## Exocyst complex component 2 (Exoc2) in Mus musculus [Q9D4H1]

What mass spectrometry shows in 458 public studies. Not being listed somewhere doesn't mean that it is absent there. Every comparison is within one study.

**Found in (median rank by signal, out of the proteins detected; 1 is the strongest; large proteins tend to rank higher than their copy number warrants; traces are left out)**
MH22a cells  #610 of 6300 (1 study)
cortical astrocytes  #730 of 6500 (1 study)
liver sinusoidal endothelial cells  #760 of 6500 (1 study)
liver endothelial cells  #700 of 4100 (1 study)
NSC-34 cells  #960 of 6300 (1 study)
N9 microglia  #970 of 6300 (1 study)
cortical neurons (Mus musculus with West Nile virus)  #890 of 4800 (1 study)
B16 cells  #980 of 5600 (1 study)
thalamus  #1200 of 8800 (1 study)
lung fibroblasts  #1200 of 7100 (1 study)
prefrontal cortex  #1100 of 5600 (4 studies, 700 to 1800)
forebrain  #1400 of 7600 (1 study)
large intestine  #1400 of 7300 (1 study)
nucleus pulposus  #1200 of 4300 (1 study)
hippocampal neurons  #1600 of 7300 (2 studies, 1500 to 1600)
glomeruli  #1800 of 9700 (1 study)
embryo head  #1700 of 7400 (1 study)
midbrain  #1400 of 5100 (1 study)
podocytes  #1500 of 5500 (2 studies)
kidney glomerulus  #1900 of 8800 (1 study)
glomerular endothelial cells  #1400 of 4000 (1 study)
gonadal adipose tissue  #1800 of 6400 (1 study)
diaphragm  #1800 of 6100 (1 study)
cortical neurons  #1800 of 5800 (6 studies, 900 to 3200)
frontal cortex  #1700 of 5400 (2 studies, 1400 to 2000)
alveolar macrophages  #1500 of 4000 (1 study)
striatum  #1800 of 5700 (7 studies, 780 to 2200)
nucleus accumbens  #1700 of 5400 (1 study)
hippocampus  #1600 of 4400 (39 studies, middle half 1400 to 2000)
Th2 cells  #2000 of 7200 (2 studies, 1600 to 2400)
reticulocytes  #1100 of 2000 (1 study)
hippocampal slice culture  #1000 of 1800 (1 study)
preosteoclasts  #1800 of 5600 (1 study)
primary neurons  #2300 of 9200 (1 study)
testis  #2000 of 6600 (6 studies, 1500 to 6200)
lung neutrophils  #1600 of 4000 (2 studies, 1400 to 1700)
cortex  #1800 of 5400 (2 studies, 1800 to 1900)
bone marrow  #2200 of 7600 (2 studies, 1300 to 3100)
subcutaneous adipose tissue  #2300 of 8700 (1 study)
pericytes  #1800 of 5000 (1 study)
cerebral cortex  #1800 of 5000 (13 studies, middle half 1200 to 2100)
brain  #1800 of 5200 (40 studies, middle half 1200 to 2100)
bEnd.3 cells  #1800 of 5300 (2 studies, 1500 to 2100)
cultured hippocampal neurons  #1700 of 4400 (1 study)
B16-F10 cells  #2200 of 7400 (1 study)
bone marrow-derived macrophages  #2000 of 6100 (9 studies, middle half 1700 to 2100)
bone marrow neutrophils  #1700 of 4200 (1 study)
gonadal white adipocytes  #2300 of 7600 (1 study)
peritoneal macrophages  #2100 of 6800 (1 study)
B cells  #2200 of 6800 (2 studies, 1300 to 3000)
subcutaneous white adipose tissue  #2000 of 6100 (3 studies, 1800 to 3000)
ML-1 cells  #2200 of 7000 (1 study)
corpus callosum  #1900 of 5100 (2 studies, 1500 to 2300)
mixed forebrain culture  #1500 of 3300 (1 study)
hypothalamus  #2100 of 6200 (6 studies, 1200 to 3100)
visceral adipose tissue  #2500 of 8700 (1 study)
embryonic cerebral cortex  #2100 of 6200 (2 studies, 1900 to 2400)
fibroblasts  #2500 of 7900 (1 study)
lung  #2200 of 6300 (14 studies, middle half 1600 to 2600)
immortalized macrophages  #2000 of 4900 (1 study)
Hoxb8-derived macrophages  #2000 of 5100 (2 studies, 1800 to 2200)
mesangial cells  #1700 of 3500 (1 study)
CLU177 cells  #1800 of 4100 (1 study)
jejunum  #2500 of 7600 (2 studies, 2400 to 2600)
kidney  #2200 of 5800 (18 studies, middle half 1700 to 2700)
cortico-hippocampal neurons  #1800 of 3800 (1 study)
dorsal root ganglion  #2600 of 7900 (3 studies, 1000 to 3400)
colon epithelial cells  #2200 of 5800 (4 studies, 1400 to 3200)
muscle stem cells  #2400 of 6900 (1 study)
cerebellum  #2400 of 6700 (4 studies, 1800 to 3200)
lymph node T cells  #2500 of 7000 (1 study)
activated CD4+ T cells  #2000 of 4600 (2 studies)
activated B cells  #2600 of 7800 (2 studies, 2200 to 3100)
cultured microglia  #2500 of 7000 (1 study)
neocortex  #2200 of 5100 (1 study)
AML cells  #2300 of 5600 (1 study)
pancreatic islets  #2600 of 7200 (4 studies, 2000 to 3100)
lung adenocarcinoma cells  #2300 of 5500 (1 study)
small intestine  #2400 of 6000 (2 studies, 950 to 3800)
heart left ventricle  #2200 of 5100 (2 studies, 2000 to 2400)
spleen  #2600 of 7000 (10 studies, middle half 2100 to 3700)
forebrain excitatory neurons  #2100 of 4700 (1 study)
dentate gyrus  #2100 of 4700 (1 study)
iKras PDAC cells  #2200 of 5100 (1 study)
glomerulus  #2200 of 5100 (4 studies, 1900 to 4100)
bone marrow inflammatory monocytes  #2600 of 6700 (1 study)
gastric epithelial cells  #2100 of 4400 (1 study)
macrophages  #2300 of 5500 (2 studies, 2200 to 2400)
mast cells  #2600 of 6600 (1 study)
distal colon  #2400 of 6000 (1 study)
thoracic aorta  #2800 of 7900 (1 study)
LLC cells  #2300 of 5500 (1 study)
blood myeloid cells  #2500 of 6000 (1 study)
CGR8 cells  #2500 of 6000 (1 study)
heart  #2300 of 4900 (11 studies, middle half 1900 to 2900)
embryonic fibroblasts  #2600 of 6500 (18 studies, middle half 2200 to 3400)
colon epithelium (Mus musculus with Citrobacter rodentium)  #2600 of 6300 (1 study)
proximal colon  #2500 of 5900 (1 study)
fetal liver HSPCs  #2000 of 3800 (1 study)
NIH-3T3 cells  #2500 of 5700 (5 studies, 2400 to 3200)
cardiomyocytes  #2600 of 5800 (2 studies, 2400 to 2700)
microglia  #2700 of 6100 (8 studies, middle half 2100 to 3200)
retina  #2600 of 5900 (6 studies, 1900 to 3400)
natural killer cells  #2300 of 4600 (2 studies, 1800 to 2900)
hippocampal CA pyramidal cell layer  #2100 of 3800 (1 study)
ileum  #2700 of 6100 (1 study)
stomach  #3000 of 7700 (3 studies, 1200 to 4000)
quadriceps muscle  #2300 of 4200 (2 studies, 1800 to 2700)
CD8+ T cells  #2900 of 6800 (9 studies, middle half 2600 to 3800)
paw skin  #2900 of 6900 (2 studies, 2800 to 3000)
peritoneal exudate cells  #2400 of 4700 (1 study)
cytotoxic T cells  #2800 of 6600 (5 studies, 1800 to 3100)
brainstem  #2500 of 5000 (2 studies, 2200 to 2700)
naive CD4+ T cells  #2300 of 4200 (2 studies, 2100 to 2500)
ventral tegmental area  #2000 of 3200 (1 study)
blood progenitor cells  #3200 of 8300 (1 study)
peritoneal mast cells  #2400 of 4700 (1 study)
inhibitory forebrain neurons  #2200 of 3800 (1 study)
hepatocytes  #3000 of 7100 (2 studies, 2200 to 3800)
splenic red pulp macrophages  #2900 of 6400 (1 study)
MutuDC cells  #2900 of 6400 (1 study)
induced regulatory T cells  #2200 of 3800 (1 study)
Ba/F3 cells  #2600 of 5300 (2 studies, 2500 to 2800)
T cells  #3000 of 6800 (2 studies, 2900 to 3100)
preCFU-E bone marrow progenitors  #2400 of 4400 (1 study)
liver  #2800 of 5700 (46 studies, middle half 2200 to 3400)
skin fibroblasts  #2700 of 5400 (1 study)
spinal cord macrophages  #3400 of 8400 (1 study)
activated splenocytes  #2600 of 5000 (1 study)
epididymal white adipose tissue  #2900 of 6200 (3 studies, 2000 to 3200)
spinal cord neural stem cells  #2700 of 5400 (1 study)
soleus muscle  #2500 of 4500 (2 studies, 2300 to 2700)
LM3 cells  #2800 of 5800 (1 study)
IMG microglial cells  #3300 of 7700 (2 studies, 3100 to 3400)
brain endothelial cells  #2600 of 4900 (4 studies, 1300 to 2800)
spinal cord stem cell cultures  #2600 of 4900 (1 study)
neural retina  #3000 of 6200 (2 studies, 2900 to 3000)
C2C12 myotubes  #2800 of 5400 (2 studies, 2300 to 3200)
immortalized bone marrow-derived macrophages  #2800 of 5400 (2 studies, 1300 to 4300)
sciatic nerve  #3200 of 7000 (3 studies, 3000 to 3400)
T-cell blasts  #2400 of 4100 (1 study)
spleen B cells  #2900 of 5900 (2 studies, 2800 to 3100)
kidney tubules  #3000 of 6100 (2 studies, 2600 to 3400)
CD4+ T cells  #3200 of 7100 (7 studies, 2100 to 3900)
muscle  #2300 of 3500 (1 study)
E0771 cells  #3000 of 6000 (1 study)
right atrium  #2900 of 5500 (2 studies, 2600 to 3200)
Th17 cells  #3000 of 6000 (1 study)
pancreas  #3400 of 7400 (2 studies)
tenocytes  #3100 of 6200 (1 study)
right ventricle  #2800 of 4800 (2 studies, 2700 to 2900)
thymus  #3600 of 7900 (2 studies, 3500 to 3700)
colon  #3500 of 7500 (5 studies, 1300 to 4500)
C2C12 cells  #3200 of 6100 (2 studies, 3000 to 3300)
preMegE bone marrow progenitors  #2700 of 4200 (1 study)
osteoclasts  #2400 of 3400 (1 study)
tendon  #2500 of 3600 (1 study)
posterior presomitic mesoderm  #3500 of 7400 (1 study)
left atrium  #3000 of 5300 (2 studies, 2600 to 3400)
BV-2 cells  #3200 of 6200 (3 studies, 260 to 3600)
calvarial osteoblasts  #2900 of 4800 (1 study)
brown adipose tissue  #3200 of 6000 (4 studies, 1700 to 3400)
skeletal muscle  #3000 of 5200 (4 studies, 480 to 3800)
MEF cells  #3000 of 5100 (1 study)
forearm bone  #3300 of 6400 (1 study)
gastruloids  #3100 of 5500 (1 study)
Hepa 1-6 cells  #3700 of 7800 (1 study)
embryonic stem cells  #3000 of 5200 (15 studies, middle half 2600 to 3400)
femur  #3300 of 6200 (1 study)
aorta  #2900 of 4600 (2 studies)
hematopoietic progenitor cells  #3500 of 6600 (1 study)
reprogrammed hepatocytes  #2600 of 3800 (1 study)
AML12 cells  #3300 of 5800 (2 studies, 2800 to 3800)
hepatoma cells  #4000 of 8600 (1 study)
submandibular gland  #2700 of 3900 (1 study)
anterior presomitic mesoderm  #3800 of 7500 (1 study)
pelvis  #3400 of 6100 (1 study)
liver-recruited macrophages  #3000 of 4600 (1 study)
cortical cultures  #2800 of 4200 (1 study)
mini-oocytes  #3400 of 6000 (1 study)
adipose tissue  #3500 of 6500 (1 study)
pancreatic cancer organoids  #3100 of 5100 (1 study)
γδT17 cells  #3400 of 6100 (1 study)
somites  #3800 of 7500 (1 study)
Paneth cells (Mus musculus with Salmonella enterica)  #3000 of 4600 (1 study)
GT1-7 cells  #2900 of 4200 (1 study)
naive CD8+ T cells  #3100 of 4700 (2 studies, 2500 to 3600)
left ventricle  #3100 of 4900 (4 studies, 2300 to 3500)
ovary  #3700 of 6900 (2 studies, 2500 to 4900)
sperm  #2900 of 4200 (1 study)
embryo  #3400 of 5700 (1 study)
intestine  #4000 of 7800 (2 studies, 3900 to 4100)
bone marrow pro/pre-B cells  #2900 of 4200 (1 study)
cancer-associated fibroblasts  #3400 of 5500 (1 study)
head  #3500 of 5800 (1 study)
Neuro-2a cells  #3900 of 7200 (2 studies, 3900 to 4000)
mIMCD3 cells  #3400 of 5400 (1 study)
spermatogonia  #4000 of 7300 (1 study)
Paneth cells  #3200 of 4600 (1 study)
marginal zone B cells  #3400 of 4900 (1 study)
splenic marginal zone B cells  #3400 of 4900 (1 study)
round spermatids  #4100 of 7000 (1 study)
MIN6 cells  #4500 of 8300 (1 study)
RAW264.7 cells  #3700 of 5300 (3 studies, 2700 to 4300)
small cell lung cancer cells  #3800 of 5700 (1 study)
lung tumor  #3800 of 5500 (1 study)
BMA3.1A7 cells  #3800 of 5500 (1 study)
spermatocytes  #4300 of 7000 (1 study)
primary myoblasts  #4000 of 6000 (1 study)
J774A.1 cells  #4100 of 5900 (1 study)
intestinal epithelial cells  #4600 of 7300 (1 study)
pluripotent stem cells  #4700 of 7000 (1 study)

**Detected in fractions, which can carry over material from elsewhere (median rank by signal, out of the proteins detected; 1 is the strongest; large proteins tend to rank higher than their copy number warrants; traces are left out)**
T-cell blasts, exosomes  #330 of 3100 (1 study)
dermal microvascular endothelial cells, extracellular vesicles  #520 of 3300 (1 study)
brain, myelin  #380 of 1600 (1 study)
cerebral cortex, synaptoneurosomes  #900 of 8600 (1 study)
T-cell blasts, T-cell immunological synaptosomes  #630 of 3300 (1 study)
brain, membranes  #840 of 4300 (2 studies, 780 to 900)
brain and spinal cord, myelin  #930 of 4400 (1 study)
brain, synaptic vesicles  #810 of 3100 (1 study)
lung, extracellular vesicles  #1000 of 3600 (1 study)
striatum, synaptosomes  #1600 of 7800 (1 study)
hippocampus, synaptosomes  #1500 of 6400 (2 studies, 1200 to 1900)
cerebral cortex, synaptosomes  #1600 of 6400 (2 studies, 1300 to 2000)
brain microvessels, microvascular fragments  #2100 of 9100 (1 study)
bone marrow, cytoplasm  #2300 of 8000 (1 study)
lung, nuclear extract  #2200 of 7400 (1 study)

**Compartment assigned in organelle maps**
plasma membrane (UniProt gives midbody and midbody ring)  E14TG2a cells
cytoplasm (UniProt gives midbody and midbody ring)  liver

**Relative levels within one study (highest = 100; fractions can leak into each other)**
brain 100, kidney 63, liver 48
cultured microglia 100, BV-2 cells 61, microglia 47
brain 100, kidney 71, liver 57
heart 100, brain 41, lung 34, small intestine 28, down to gonadal adipose tissue 16
dorsal spinal cord 100, paw skin 17, dorsal root ganglion 15, sciatic nerve 15
fractions of 4T1 cells: large extracellular vesicles 100, blebbisomes 82, 2800 g pellet 75, small extracellular vesicles 44, down to motile vesicles 14

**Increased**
LPS + IL-4 stimulation vs naive [primary B cells from mouse lymph nodes, activated in culture]: 1.7× (n=3)
8 weeks high-fat diet vs 8 weeks regular chow [epididymal visceral white adipose tissue of mice]: 3.3× (n=5)
day 4 neutrophils vs day 0 progenitors, control cells [neutrophils differentiated from mouse Hoxb8 cells for 4 days vs mouse Hoxb8 cell-derived progenitors, before differentiation]: 2.2× (n=3)
ethanol vs untreated, in Bbs4 knockout cells [mouse kidney medullary (KM) cells]: 2.6× (n=3)
4F mini-oocytes (day 21) vs in vivo fully grown oocytes [oocyte-like cells (mini-oocytes) induced in culture from mouse embryonic stem cells vs fully grown oocytes collected from ovaries of mice]: 1.7× (n=3)
8F mini-oocytes (day 21) vs in vivo fully grown oocytes [oocyte-like cells (mini-oocytes) induced in culture from mouse embryonic stem cells vs fully grown oocytes collected from ovaries of mice]: 2× (n=3)
E15.5 vs E14 [neocortex lysate of CD-1 mice]: 1.6× (n=3)

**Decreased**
activated vs naive [primary B cells from mouse lymph nodes]: 1.8× (n=3)
Citrobacter rodentium infection (14 days) vs uninfected, in epithelial Dhps-deleted mice [isolated colonic epithelial cells of mice]: 3.6× (n=3)
LPS (6 h) vs untreated, in MARCKS knockout cells [immortalized mouse macrophages with CRISPR MARCKS knockout]: 1.6× (n=3)
smooth muscle-specific LRP1 knockout vs wild type [superior mesenteric artery of 14-week-old mice]: 1.7× (n=4)

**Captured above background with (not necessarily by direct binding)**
Anxa1-Cre APEX2 pull-down vs Cre-negative control, Lrrk2 G2019S vehicle [streptavidin pull-downs of APEX2-biotinylated proteins from the substantia nigra pars compacta of adult mice with Anxa1-Cre-targeted dopamine neurons]: 19× (n=3)
PRSS37-EGFP pull-down vs EGFP alone [anti-GFP pull-downs from testis of mice vs anti-GFP pull-downs from testis of pAcr-EGFP transgenic mice]: quantified only in PRSS37-EGFP (n=3)

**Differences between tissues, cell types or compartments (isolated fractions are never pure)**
MoVes vs large EVs [extracellular vesicles from mouse 4T1 breast cancer cells]: 7× lower (n=3)
brain capillary fraction vs whole brain lysate [Mus musculus]: 1.7× lower (n=4)
dorsal spinal cord vs dorsal root ganglia [Mus musculus]: 6.8× higher (n=6)
kidney vs brain [Mus musculus]: 1.6× lower (n=2)
kidney vs brain [Mus musculus]: 1.4× lower (n=2)
liver vs brain [Mus musculus]: 2.1× lower (n=2)
liver vs brain [Mus musculus]: 1.8× lower (n=2)
lung vs liver, ZT7 [Mus musculus nuclear extract]: 1.6× higher (n=3)
mesangial cells vs endothelial cells [Mus musculus]: 1.5× lower (n=5)
right atrium vs right ventricle [heart tissue of mice]: 1.8× higher (n=3)
TIS vs parental cell lysate [Mus musculus T-cell blasts]: 19× higher (n=3)
exosomes vs parental cell lysate [Mus musculus T-cell blasts]: 75× higher (n=3)
TIS vs parental cell lysate [Mus musculus T-cell blasts]: 69× higher (n=3)
exosomes vs parental cell lysate [Mus musculus T-cell blasts]: 18× higher (n=3)

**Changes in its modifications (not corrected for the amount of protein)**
S432 phosphorylation (Q9D4H1): chronic insulin vs untreated, both insulin-stimulated [mouse 3T3-L1 adipocytes differentiated in culture]: 2.1× lower (n=4)
S432 phosphorylation (Q9D4H1): JAK2 V617F vs wild-type JAK2, both untreated [mouse Ba/F3 pro-B cells expressing JAK2]: 2.3× lower (n=4)
S432 phosphorylation (Q9D4H1): EPO vs untreated, wild-type JAK2 [mouse Ba/F3 pro-B cells expressing JAK2]: 2.5× lower (n=4)
Y113 phosphorylation (Q9D4H1): Fgfr2 lacking exon 18 overexpression vs GFP [mouse NMuMG mammary epithelial cells stably expressing the indicated construct]: quantified only in Fgfr2-dE18 (n=4)
Y113 phosphotyrosine (Q9D4H1): Fgfr2 lacking exon 18 vs full-length Fgfr2 [mouse NMuMG mammary epithelial cells stably expressing the indicated construct]: 4.4× higher (n=3)
Y204 phosphotyrosine (Q9D4H1): Fgfr2 lacking exon 18 vs full-length Fgfr2 [mouse NMuMG mammary epithelial cells stably expressing the indicated construct]: 2.6× higher (n=3)
Y299 phosphotyrosine (Q9D4H1): Fgfr2 lacking exon 18 vs full-length Fgfr2 [mouse NMuMG mammary epithelial cells stably expressing the indicated construct]: 3.6× higher (n=3)
Y359 phosphotyrosine (Q9D4H1): Fgfr2 lacking exon 18 vs full-length Fgfr2 [mouse NMuMG mammary epithelial cells stably expressing the indicated construct]: 2.6× higher (n=3)